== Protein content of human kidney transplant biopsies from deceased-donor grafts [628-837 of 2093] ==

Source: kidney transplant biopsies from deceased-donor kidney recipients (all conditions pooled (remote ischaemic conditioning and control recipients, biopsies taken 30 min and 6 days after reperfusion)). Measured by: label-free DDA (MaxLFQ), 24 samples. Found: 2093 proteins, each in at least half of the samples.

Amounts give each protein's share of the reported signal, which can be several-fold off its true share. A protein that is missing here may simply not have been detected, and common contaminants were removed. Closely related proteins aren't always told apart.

CST3 Cystatin-C; 0.014%
EPB41L2 Band 4.1-like protein 2; 0.014%
VASP Vasodilator-stimulated phosphoprotein; 0.014%
SNX3 Sorting nexin-3; 0.014%
ASPN Asporin; 0.014%
APOA2 Apolipoprotein A-II; 0.014%
HNRNPA0 Heterogeneous nuclear ribonucleoprotein A0; 0.014%
CORO1B Coronin-1B; 0.014%
SLIRP SRA stem-loop-interacting RNA-binding protein, mitochondrial; 0.014%
COL3A1 Collagen alpha-1(III) chain; 0.014%
ACADL Long-chain specific acyl-CoA dehydrogenase, mitochondrial; 0.014%
PHPT1 14 kDa phosphohistidine phosphatase; 0.014%
WASHC2A/WASHC2C WASH complex subunit 2A; 0.014%
HDHD3 Haloacid dehalogenase-like hydrolase domain-containing protein 3; 0.014%
PSMB2 Proteasome subunit beta type-2; 0.014%
PSMA2 Proteasome subunit alpha type-2; 0.014%
LSM4 U6 snRNA-associated Sm-like protein LSm4; 0.014%
GSTO1 Glutathione S-transferase omega-1; 0.014%
CAPZA2 F-actin-capping protein subunit alpha-2; 0.014%
HMGCL Hydroxymethylglutaryl-CoA lyase, mitochondrial; 0.013%
EHHADH Peroxisomal bifunctional enzyme; 0.013%
RNASE1 Ribonuclease pancreatic; 0.013%
COQ9 Ubiquinone biosynthesis protein COQ9, mitochondrial; 0.013%
COBLL1 Cordon-bleu protein-like 1; 0.013%
HNRNPH2 Heterogeneous nuclear ribonucleoprotein H2; 0.013%
C6 Complement component C6; 0.013%
NDUFA7 NADH dehydrogenase [ubiquinone] 1 alpha subcomplex subunit 7; 0.013%
MIX23 Protein MIX23; 0.013%
CCT6A T-complex protein 1 subunit zeta; 0.013%
MCCC1 Methylcrotonoyl-CoA carboxylase subunit alpha, mitochondrial; 0.013%
PSMB4 Proteasome subunit beta type-4; 0.013%
C7 Complement component C7; 0.013%
G3BP1 Ras GTPase-activating protein-binding protein 1; 0.013%
PSMC5 26S proteasome regulatory subunit 8; 0.013%
NAP1L4 Nucleosome assembly protein 1-like 4; 0.013%
NDUFS6 NADH dehydrogenase [ubiquinone] iron-sulfur protein 6, mitochondrial; 0.013%
ACOT1/ACOT2 Acyl-coenzyme A thioesterase 1; 0.013%
VIL1 Villin-1; 0.013%
RBP5 Retinol-binding protein 5; 0.013%
FBLN1 Fibulin-1; 0.013%
SEPTIN2 Septin-2; 0.013%
TIMM13 Mitochondrial import inner membrane translocase subunit Tim13; 0.013%
LACTB2 Endoribonuclease LACTB2; 0.013%
FKBP2 Peptidyl-prolyl cis-trans isomerase FKBP2; 0.012%
TARDBP TAR DNA-binding protein 43; 0.012%
OAT Ornithine aminotransferase, mitochondrial; 0.012%
CAVIN1 Caveolae-associated protein 1; 0.012%
PRDX4 Peroxiredoxin-4; 0.012%
SNRPD2 Small nuclear ribonucleoprotein Sm D2; 0.012%
NDUFV1 NADH dehydrogenase [ubiquinone] flavoprotein 1, mitochondrial; 0.012%
UPB1 Beta-ureidopropionase; 0.012%
HEBP1 Heme-binding protein 1; 0.012%
CLINT1 Clathrin interactor 1; 0.012%
CD59 CD59 glycoprotein; 0.012%
HIBCH 3-hydroxyisobutyryl-CoA hydrolase, mitochondrial; 0.012%
FAHD1 Oxaloacetate tautomerase FAHD1, mitochondrial; 0.012%
RALY RNA-binding protein Raly; 0.012%
ELAVL1 ELAV-like protein 1; 0.012%
PSMC4 26S proteasome regulatory subunit 6B; 0.012%
PDXK Pyridoxal kinase; 0.012%
MAT2B Methionine adenosyltransferase 2 subunit beta; 0.012%
CORO1A Coronin-1A; 0.012%
DMGDH Dimethylglycine dehydrogenase, mitochondrial; 0.012%
GGACT Gamma-glutamylaminecyclotransferase; 0.012%
SRSF1 Serine/arginine-rich splicing factor 1; 0.012%
PTGDS Prostaglandin-H2 D-isomerase; 0.012%
GALK1 Galactokinase; 0.012%
FUBP3 Far upstream element-binding protein 3; 0.012%
CNBP CCHC-type zinc finger nucleic acid binding protein; 0.012%
LHPP Phospholysine phosphohistidine inorganic pyrophosphate phosphatase; 0.012%
TXNL1 Thioredoxin-like protein 1; 0.012%
HSD17B8 (3R)-3-hydroxyacyl-CoA dehydrogenase; 0.012%
UBAP2L Ubiquitin-associated protein 2-like; 0.012%
YWHAQ 14-3-3 protein theta; 0.012%
LIMA1 LIM domain and actin-binding protein 1; 0.012%
PLEKHA5 Pleckstrin homology domain-containing family A member 5; 0.012%
RAB7A Ras-related protein Rab-7a; 0.012%
POSTN Periostin; 0.012%
HAAO 3-hydroxyanthranilate 3,4-dioxygenase; 0.012%
CTNNA1 Catenin alpha-1; 0.011%
PLPBP Pyridoxal phosphate homeostasis protein; 0.011%
LRPPRC Leucine-rich PPR motif-containing protein, mitochondrial; 0.011%
CAPZA1 F-actin-capping protein subunit alpha-1; 0.011%
DBT Lipoamide acyltransferase component of branched-chain alpha-keto acid dehydrogenase complex, mitochondrial; 0.011%
CES2 Cocaine esterase; 0.011%
SEPTIN9 Septin-9; 0.011%
SF1 Splicing factor 1; 0.011%
CKAP4 Cytoskeleton-associated protein 4; 0.011%
EFHD1 EF-hand domain-containing protein D1; 0.011%
S100A4 Protein S100-A4; 0.011%
ACOT13 Acyl-coenzyme A thioesterase 13; 0.011%
MMUT Methylmalonyl-CoA mutase, mitochondrial; 0.011%
TBCB Tubulin-folding cofactor B; 0.011%
FBLIM1 Filamin-binding LIM protein 1; 0.011%
IDH3A Isocitrate dehydrogenase [NAD] subunit alpha, mitochondrial; 0.011%
TPSAB1/TPSB2 Tryptase alpha/beta-1; 0.011%
ACTN1 Alpha-actinin-1; 0.011%
RNASET2 Ribonuclease T2; 0.011%
TMSB4X Thymosin beta-4; 0.011%
CSRP2 Cysteine and glycine-rich protein 2; 0.011%
GGCT Gamma-glutamylcyclotransferase; 0.011%
SERPINB6 Serpin B6; 0.011%
EIF6 Eukaryotic translation initiation factor 6; 0.011%
ARCN1 Coatomer subunit delta; 0.011%
GDI2 Rab GDP dissociation inhibitor beta; 0.011%
RPS4X Small ribosomal subunit protein eS4, X isoform; 0.011%
PSPC1 Paraspeckle component 1; 0.011%
RPL13 Large ribosomal subunit protein eL13; 0.011%
FHL2 Four and a half LIM domains protein 2; 0.011%
RAI14 Ankycorbin; 0.011%
CCT3 T-complex protein 1 subunit gamma; 0.011%
SLC25A10 Mitochondrial dicarboxylate carrier; 0.011%
SYNCRIP Heterogeneous nuclear ribonucleoprotein Q; 0.011%
ERH Enhancer of rudimentary homolog; 0.011%
UCHL3 Ubiquitin carboxyl-terminal hydrolase isozyme L3; 0.011%
HNRNPR Heterogeneous nuclear ribonucleoprotein R; 0.01%
SF3A1 Splicing factor 3A subunit 1; 0.01%
RPL11 Large ribosomal subunit protein uL5; 0.01%
ADH5 Alcohol dehydrogenase class-3; 0.01%
DNPH1 5-hydroxymethyl-dUMP N-hydrolase; 0.01%
CHMP5 Charged multivesicular body protein 5; 0.01%
RPS14 Small ribosomal subunit protein uS11; 0.01%
SLC3A2 Amino acid transporter heavy chain SLC3A2; 0.01%
NDUFS8 NADH dehydrogenase [ubiquinone] iron-sulfur protein 8, mitochondrial; 0.01%
SORBS2 Sorbin and SH3 domain-containing protein 2; 0.01%
SKIC8 Superkiller complex protein 8; 0.01%
BANF1 Barrier-to-autointegration factor; 0.01%
GLS Glutaminase kidney isoform, mitochondrial; 0.01%
COX6C Cytochrome c oxidase subunit 6C; 0.01%
HRG Histidine-rich glycoprotein; 0.01%
RUVBL1 RuvB-like 1; 0.01%
FUCA1 Tissue alpha-L-fucosidase; 0.01%
MPST 3-mercaptopyruvate sulfurtransferase; 0.01%
PPP1R7 Protein phosphatase 1 regulatory subunit 7; 0.01%
BCAM Basal cell adhesion molecule; 0.01%
DAZAP1 DAZ-associated protein 1; 0.01%
DDC Aromatic-L-amino-acid decarboxylase; 0.0099%
DBNL Drebrin-like protein; 0.0099%
AKR1D1 Aldo-keto reductase family 1 member D1; 0.0099%
IGFBP7 Insulin-like growth factor-binding protein 7; 0.0099%
GGT5 Glutathione hydrolase 5 proenzyme; 0.0099%
GYG1 Glycogenin-1; 0.0099%
ASAH1 Acid ceramidase; 0.0098%
ANXA11 Annexin A11; 0.0098%
ACE Angiotensin-converting enzyme; 0.0098%
RBM14 RNA-binding protein 14; 0.0098%
PIN1 Peptidyl-prolyl cis-trans isomerase NIMA-interacting 1; 0.0098%
NHLRC3 NHL repeat-containing protein 3; 0.0097%
CHCHD2/CHCHD2P9 Coiled-coil-helix-coiled-coil-helix domain-containing protein 2; 0.0097%
NAGLU Alpha-N-acetylglucosaminidase; 0.0097%
CLYBL Citramalyl-CoA lyase, mitochondrial; 0.0097%
CLIP1 CAP-Gly domain-containing linker protein 1; 0.0097%
AMACR Alpha-methylacyl-CoA racemase; 0.0096%
THBS1 Thrombospondin-1; 0.0095%
NHERF2 Na(+)/H(+) exchange regulatory cofactor NHE-RF2; 0.0095%
IGKV4-1 Immunoglobulin kappa variable 4-1; 0.0095%
PODXL Podocalyxin; 0.0095%
MAT2A S-adenosylmethionine synthase isoform type-2; 0.0094%
ARSA Arylsulfatase A; 0.0094%
SERPINH1 Serpin H1; 0.0094%
PKLR Pyruvate kinase PKLR; 0.0094%
PURA Transcriptional activator protein Pur-alpha; 0.0094%
ALDOC Fructose-bisphosphate aldolase C; 0.0094%
CTH Cystathionine gamma-lyase; 0.0094%
MAOB Amine oxidase [flavin-containing] B; 0.0094%
DLG1 Disks large homolog 1; 0.0093%
AIF1L Allograft inflammatory factor 1-like; 0.0092%
SNX5 Sorting nexin-5; 0.0091%
CNN1 Calponin-1; 0.0091%
TOM1 Target of Myb1 membrane trafficking protein; 0.0091%
OPTN Optineurin; 0.0091%
PCMT1 Protein-L-isoaspartate(D-aspartate) O-methyltransferase; 0.0091%
CRKL Crk-like protein; 0.0091%
ICAM1 Intercellular adhesion molecule 1; 0.009%
ABLIM1 Actin-binding LIM protein 1; 0.009%
VCAM1 Vascular cell adhesion protein 1; 0.009%
TPD52L2 Tumor protein D54; 0.009%
BCKDHA 2-oxoisovalerate dehydrogenase subunit alpha, mitochondrial; 0.009%
VPS26A Vacuolar protein sorting-associated protein 26A; 0.009%
RPLP1 Large ribosomal subunit protein P1; 0.009%
PIPOX Peroxisomal sarcosine oxidase; 0.0089%
PSMB3 Proteasome subunit beta type-3; 0.0089%
UGP2 UTP--glucose-1-phosphate uridylyltransferase; 0.0089%
BCL2L2/PABPN1 Bcl-2-like protein 2; 0.0089%
RBL2 Retinoblastoma-like protein 2; 0.0089%
ASRGL1 Isoaspartyl peptidase/L-asparaginase; 0.0088%
CFHR2 Complement factor H-related protein 2; 0.0088%
HNRNPUL2 Heterogeneous nuclear ribonucleoprotein U-like protein 2; 0.0088%
DFFA DNA fragmentation factor subunit alpha; 0.0087%
MISP3 Uncharacterized protein MISP3; 0.0087%
FIS1 Mitochondrial fission 1 protein; 0.0087%
VPS29 Vacuolar protein sorting-associated protein 29; 0.0087%
AIMP1 Aminoacyl tRNA synthase complex-interacting multifunctional protein 1; 0.0087%
LDHD Probable D-lactate dehydrogenase, mitochondrial; 0.0086%
H2AC6/H2AC25/H2AC4/… Histone H2A type 1-C; 0.0086%
AGXT2 Alanine--glyoxylate aminotransferase 2, mitochondrial; 0.0086%
CRP C-reactive protein; 0.0086%
PPP1R12A Protein phosphatase 1 regulatory subunit 12A; 0.0086%
UGT2B7 UDP-glucuronosyltransferase 2B7; 0.0085%
ARFIP1 Arfaptin-1; 0.0085%
NANS N-acetylneuraminate-9-phosphate synthase; 0.0085%
IFI30 Gamma-interferon-inducible lysosomal thiol reductase; 0.0085%
SARNP SAP domain-containing ribonucleoprotein; 0.0085%
SBSPON Somatomedin-B and thrombospondin type-1 domain-containing protein; 0.0084%
MTARC2 Mitochondrial amidoxime reducing component 2; 0.0084%
CHMP4B Charged multivesicular body protein 4b; 0.0084%
LIMS1 LIM and senescent cell antigen-like-containing domain protein 1; 0.0084%
FTL Ferritin light chain; 0.0084%
TTC38 Tetratricopeptide repeat protein 38; 0.0083%
DYNLL2 Dynein light chain 2, cytoplasmic; 0.0083%